Title: EIF2S3B (eukaryotic translation initiation factor 2 subunit gamma B) in Sus scrofa

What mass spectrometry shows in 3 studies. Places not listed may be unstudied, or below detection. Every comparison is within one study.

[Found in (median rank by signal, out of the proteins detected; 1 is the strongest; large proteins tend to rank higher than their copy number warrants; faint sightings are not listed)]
• lung	#1700 of 6100 (1 study)
• liver	#1000 of 1900 (1 study)
• longissimus dorsi muscle	#3100 of 5100 (1 study)

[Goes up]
• 6 months vs 0 months old, small-body Lijiang pigs — longissimus dorsi muscle of small-body Lijiang pigs — 2.6× (n=3)